PLEOSDRAFT_1089338 (Malate synthase), Pleurotus ostreatus

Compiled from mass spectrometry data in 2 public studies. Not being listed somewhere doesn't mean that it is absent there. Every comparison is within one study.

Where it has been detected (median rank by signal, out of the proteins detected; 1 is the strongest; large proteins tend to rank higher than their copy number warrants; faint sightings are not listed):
cultured cells [#880 of 3500 (2 studies, 670 to 1100)]

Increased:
xylose only vs glucose only as carbon source [Pleurotus ostreatus mycelium grown in submerged culture]: 2.8-fold (n=2)
70% glucose/30% xylose vs glucose only as carbon source [Pleurotus ostreatus mycelium grown in submerged culture]: 1.6-fold (n=2)
30% glucose/70% xylose vs glucose only as carbon source [Pleurotus ostreatus mycelium grown in submerged culture]: 1.8-fold (n=2)